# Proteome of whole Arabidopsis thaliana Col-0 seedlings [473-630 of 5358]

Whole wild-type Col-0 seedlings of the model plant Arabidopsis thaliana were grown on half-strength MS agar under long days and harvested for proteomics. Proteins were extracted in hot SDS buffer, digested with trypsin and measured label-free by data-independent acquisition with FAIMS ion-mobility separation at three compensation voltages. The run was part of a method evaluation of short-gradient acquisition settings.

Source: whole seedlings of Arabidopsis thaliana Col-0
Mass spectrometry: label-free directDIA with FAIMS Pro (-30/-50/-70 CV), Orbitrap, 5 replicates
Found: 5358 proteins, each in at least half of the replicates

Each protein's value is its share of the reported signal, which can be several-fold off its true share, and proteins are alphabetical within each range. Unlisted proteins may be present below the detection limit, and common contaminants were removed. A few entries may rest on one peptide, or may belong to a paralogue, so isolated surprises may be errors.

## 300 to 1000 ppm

| gene | protein id | protein name |
| --- | --- | --- |
| ACLB-2 | Q9FGX1 | ATP-citrate synthase beta chain protein 2 |
| ACO2 | Q41931 | 1-aminocyclopropane-1-carboxylate oxidase 2 |
| ACR11 | Q9FZ47 | ACT domain-containing protein ACR11 |
| ADG2 | P55229 | Glucose-1-phosphate adenylyltransferase large subunit 1, chloroplastic |
| ALB3 | Q8LBP4 | Inner membrane protein ALBINO3, chloroplastic |
| ASE2 | Q9STG9 | Amidophosphoribosyltransferase 2, chloroplastic |
| ASP1 | P46643 | Aspartate aminotransferase, mitochondrial |
| At1g23190 | O49299 | Probable phosphoglucomutase, cytoplasmic 1 |
| AT1G27330 | AT1G27330 | Ribosome associated membrane protein RAMP4 |
| At1g29880 | O23627 | Glycine--tRNA ligase, mitochondrial 1 |
| At1g57720 | Q9FVT2 | Probable elongation factor 1-gamma 2 |
| At1g71500 | AT1G71500 | Rieske (2Fe-2S) domain-containing protein |
| At2g05540 | AT2G05540 | Glycine-rich protein family |
| At2g31390 | Q9SID0 | Probable fructokinase-1 |
| At2g32240 | AT2G32240 | early endosome antigen |
| At2g44790 | O80517 | Uclacyanin-2 |
| AT3G08030 | AT3G08030 | DNA-directed RNA polymerase subunit beta (Protein of unknown function%2C DUF642) |
| At3g12390 | Q9LHG9 | Nascent polypeptide-associated complex subunit alpha-like protein 1 |
| AT3G44100.1 | AT3G44100.1 | MD-2-related lipid recognition domain-containing protein |
| At4g24830 | Q9SZX3 | Argininosuccinate synthase, chloroplastic |
| AT5G17170.1 | AT5G17170.1 | rubredoxin family protein |
| At5g46900 | AT5G46900 | Bifunctional inhibitor/lipid-transfer protein/seed storage 2S albumin superfamily protein |
| BCA4 | Q94CE4 | Beta carbonic anhydrase 4 |
| CCT1 | P28769 | T-complex protein 1 subunit alpha |
| CCT6A | Q9M888 | T-complex protein 1 subunit zeta 1 |
| CHLM | Q9SW18 | Magnesium protoporphyrin IX methyltransferase, chloroplastic |
| CORI3 | Q9SUR6 | Cystine lyase CORI3 |
| CP29A | Q43349 | 29 kDa ribonucleoprotein, chloroplastic |
| CRD1 | Q9M591 | Magnesium-protoporphyrin IX monomethyl ester [oxidative] cyclase, chloroplastic |
| CURT1B | Q8LCA1 | Protein CURVATURE THYLAKOID 1B, chloroplastic |
| CYS6 | Q8H0X6 | Cysteine proteinase inhibitor 6 |
| EMB2360 | P42770 | Glutathione reductase, chloroplastic |
| FDH1 | Q9S7E4 | Formate dehydrogenase, chloroplastic/mitochondrial |
| FLA7 | Q9SJ81 | Fasciclin-like arabinogalactan protein 7 |
| FTRA2 | Q8LBP6 | Ferredoxin-thioredoxin reductase subunit A2, chloroplastic |
| GAD2 | Q42472 | Glutamate decarboxylase 2 |
| GAPC1 | P25858 | Glyceraldehyde-3-phosphate dehydrogenase GAPC1, cytosolic |
| GDH3 | Q9LQL0 | Glycine cleavage system H protein 3, mitochondrial |
| GLDP2 | O80988 | Glycine dehydrogenase (decarboxylating) 2, mitochondrial |
| GSTL3 | Q9LZ06 | Glutathione S-transferase L3 |
| HHL1 | Q8LDL0 | Protein HHL1, chloroplastic |
| HSP70-10 | Q9LDZ0 | Heat shock 70 kDa protein 10, mitochondrial |
| HSP70-14 | Q9S7C0 | Heat shock 70 kDa protein 14 |
| KAB1 | O23016 | Probable voltage-gated potassium channel subunit beta |
| MET1 | Q94BS2 | Protein MET1, chloroplastic |
| MPPalpha1 | Q9ZU25 | Probable mitochondrial-processing peptidase subunit alpha-1, mitochondrial |
| MTHFR1 | Q9SE60 | Methylenetetrahydrofolate reductase (NADH) 1 |
| OASB | P47999 | Cysteine synthase, chloroplastic/chromoplastic |
| PAA2 | O81147 | Proteasome subunit alpha type-6-B |
| PAP8 | Q941D3 | Probable plastid-lipid-associated protein 8, chloroplastic |
| PED1 | Q56WD9 | 3-ketoacyl-CoA thiolase 2, peroxisomal |
| petD | P56774 | Cytochrome b6-f complex subunit 4 |
| PGD1 | Q9SH69 | 6-phosphogluconate dehydrogenase, decarboxylating 1, chloroplastic |
| PME3 | O49006 | Pectinesterase/pectinesterase inhibitor 3 |
| PREP1 | Q9LJL3 | Presequence protease 1, chloroplastic/mitochondrial |
| PSB27-1 | Q9LR64 | Photosystem II repair protein PSB27-H1, chloroplastic |
| RABD1 | Q9ZRE2 | Ras-related protein RABD1 |
| RGP1 | Q9SRT9 | UDP-arabinopyranose mutase 1 |
| rpl16 | P56793 | Large ribosomal subunit protein uL16c |
| RPL17A/RPL17B | Q93VI3 | Large ribosomal subunit protein uL22z |
| RPL30C | Q9LSA3 | Large ribosomal subunit protein eL30x |
| RPL7C | P60039 | Large ribosomal subunit protein uL30x |
| RPN11 | Q9LT08 | 26S proteasome non-ATPase regulatory subunit 14 homolog |
| RPS11A | P16181 | Small ribosomal subunit protein uS17z |
| RPS13 | P42732 | Small ribosomal subunit protein uS13c |
| rps18 | P56807 | Small ribosomal subunit protein bS18c |
| RPT4B | Q9MAK9 | 26S proteasome regulatory subunit S10B homolog B |
| SAHH2 | Q9LK36 | Adenosylhomocysteinase 2 |
| SFGH | Q8LAS8 | S-formylglutathione hydrolase |
| SIR | Q9LZ66 | Assimilatory sulfite reductase (ferredoxin), chloroplastic |
| SKU5 | Q9SU40 | Monocopper oxidase-like protein SKU5 |
| TIC110 | Q8LPR9 | Protein TIC110, chloroplastic |
| TIF3B1 | Q9C5Z1 | Eukaryotic translation initiation factor 3 subunit B |
| TIL | Q9FGT8 | Temperature-induced lipocalin-1 |
| TIP2-2 | Q41975 | Probable aquaporin TIP2-2 |
| VHA-H | Q9LX65 | V-type proton ATPase subunit H |
| VSP1 | O49195 | Vegetative storage protein 1 |

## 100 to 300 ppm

| gene | accession | protein name |
| --- | --- | --- |
| ACP4 | Q9SW21 | Acyl carrier protein 4, chloroplastic |
| AMC4 | O64517 | Metacaspase-4 |
| APXS | Q42592 | L-ascorbate peroxidase S, chloroplastic/mitochondrial |
| ASP2 | P46645 | Aspartate aminotransferase, cytoplasmic isozyme 1 |
| AT1G03230.1 | AT1G03230.1 | Eukaryotic aspartyl protease family protein |
| AT1G48550.1 | AT1G48550.1 | Vacuolar protein sorting-associated protein 26 |
| At1g51060/At4g27230/RAT5 | Q9C681 | Probable histone H2A.1 |
| At1g58270 | AT1G58270 | TRAF-like family protein |
| AT1G64430 | AT1G64430 | Pentatricopeptide repeat (PPR) superfamily protein |
| At1g67280 | Q8W593 | Probable lactoylglutathione lyase, chloroplastic |
| At2g21160 | P45434 | Translocon-associated protein subunit alpha |
| AT2G23670.1 | AT2G23670.1 | homolog of Synechocystis YCF37 |
| At2g36145 | AT2G36145 | Expressed protein |
| At2g37660 | O80934 | Uncharacterized protein At2g37660, chloroplastic |
| At2g39080 | AT2G39080 | NAD(P)-binding Rossmann-fold superfamily protein |
| At3g47520 | Q9SN86 | Malate dehydrogenase, chloroplastic |
| At3g52990 | AT3G52990 | Pyruvate kinase family protein |
| AT4G14420.1 | AT4G14420.1 | HR-like lesion-inducing protein-like protein |
| At4g15610 | Q9FE29 | CASP-like protein 1D1 |
| At5g13850 | Q6ICZ8 | Nascent polypeptide-associated complex subunit alpha-like protein 3 |
| At5g22880 | Q9FFC0 | Histone H2B.10 |
| At5g58330 | Q8H1E2 | Malate dehydrogenase [NADP], chloroplastic |
| atpI | P56758 | ATP synthase subunit a, chloroplastic |
| ATX1 | Q94BT9 | Copper transport protein ATX1 |
| AVP1 | P31414 | Pyrophosphate-energized vacuolar membrane proton pump 1 |
| BOU | Q93XM7 | Mitochondrial carnitine/acylcarnitine carrier-like protein |
| CAC3 | Q9LD43 | Acetyl-coenzyme A carboxylase carboxyl transferase subunit alpha, chloroplastic |
| CAD9 | P42734 | Probable cinnamyl alcohol dehydrogenase 9 |
| CLPP5 | Q9S834 | ATP-dependent Clp protease proteolytic subunit 5, chloroplastic |
| COR47 | P31168 | Dehydrin COR47 |
| COX2 | P93285 | Cytochrome c oxidase subunit 2 |
| CSY4 | P20115 | Citrate synthase 4, mitochondrial |
| CYP73A5 | P92994 | Trans-cinnamate 4-monooxygenase |
| DHQS | Q8VYV7 | 3-dehydroquinate synthase, chloroplastic |
| DIR20 | Q9C891 | Dirigent protein 20 |
| DIT2-1 | Q9FMF7 | Dicarboxylate transporter 2.1, chloroplastic |
| DJ1A | Q9FPF0 | Protein DJ-1 homolog A |
| DXR | Q9XFS9 | 1-deoxy-D-xylulose 5-phosphate reductoisomerase, chloroplastic |
| GDH1 | Q43314 | Glutamate dehydrogenase 1 |
| GLB1 | Q9ZST4 | Nitrogen regulatory protein P-II homolog |
| GLN1-2 | Q8LCE1 | Glutamine synthetase cytosolic isozyme 1-2 |
| GLP1 | P94040 | Germin-like protein subfamily 3 member 1 |
| GSTL2 | Q9M2W2 | Glutathione S-transferase L2, chloroplastic |
| HEMB1 | Q9SFH9 | Delta-aminolevulinic acid dehydratase 1, chloroplastic |
| HSP70-17 | F4JMJ1 | Heat shock 70 kDa protein 17 |
| MDAR2 | Q93WJ8 | Monodehydroascorbate reductase 2 |
| MPH1 | Q9FL44 | Protein MAINTENANCE OF PSII UNDER HIGH LIGHT 1 |
| ndhH | P56753 | NAD(P)H-quinone oxidoreductase subunit H, chloroplastic |
| NDPK3 | O49203 | Nucleoside diphosphate kinase III, chloroplastic/mitochondrial |
| P23-1 | Q8L7U4 | Co-chaperone protein p23-1 |
| PAG1 | O23715 | Proteasome subunit alpha type-3 |
| PAP2 | O49629 | Probable plastid-lipid-associated protein 2, chloroplastic |
| PAP4 | Q9LU85 | Probable plastid-lipid-associated protein 4, chloroplastic |
| PAP6 | Q9LW57 | Plastid-lipid-associated protein 6, chloroplastic |
| PATL3 | Q56Z59 | Patellin-3 |
| PBD2 | O24633 | Proteasome subunit beta type-2-B |
| PDH-E1 ALPHA | O24457 | Pyruvate dehydrogenase E1 component subunit alpha-3, chloroplastic |
| PIFI | Q9LVZ5 | Protein POST-ILLUMINATION CHLOROPHYLL FLUORESCENCE INCREASE, chloroplastic |
| PIP1-2 | Q06611 | Aquaporin PIP1-2 |
| PLDALPHA1 | Q38882 | Phospholipase D alpha 1 |
| PMDH1 | O82399 | Malate dehydrogenase 1, peroxisomal |
| PRF1 | Q42449 | Profilin-1 |
| RABA4B | Q9SMQ6 | Ras-related protein RABA4b |
| RABD2C | Q9SEH3 | Ras-related protein RABD2c |
| RABH1B | O80501 | Ras-related protein RABH1b |
| RCCR | Q8LDU4 | Red chlorophyll catabolite reductase, chloroplastic |
| RPL14A | Q9SIM4 | Large ribosomal subunit protein eL14z |
| RPL21A/RPL21E | Q43291 | Large ribosomal subunit protein eL21z/eL21y |
| RPN2A | O48844 | 26S proteasome non-ATPase regulatory subunit 1 homolog A |
| RPP0B | Q42112 | Large ribosomal subunit protein uL10y |
| RPS12C | Q9SKZ3 | Small ribosomal subunit protein eS12y |
| RPS27D | Q8L953 | Small ribosomal subunit protein eS27w |
| RPT3 | Q9SEI4 | 26S proteasome regulatory subunit 6B homolog |
| SSU1 | Q9ZW85 | 3-isopropylmalate dehydratase small subunit 1 |
| THI1 | Q38814 | Thiamine thiazole synthase, chloroplastic |
| TIF4A-2 | P41377 | Eukaryotic initiation factor 4A-2 |
| TPT | Q9ZSR7 | Triose phosphate/phosphate translocator TPT, chloroplastic |
| UGD2 | Q9LIA8 | UDP-glucose 6-dehydrogenase 2 |
| VHA-D | Q9XGM1 | V-type proton ATPase subunit D |
| VSR4 | Q56ZQ3 | Vacuolar-sorting receptor 4 |
| YCF54 | Q9LVM3 | Protein YCF54, chloroplastic |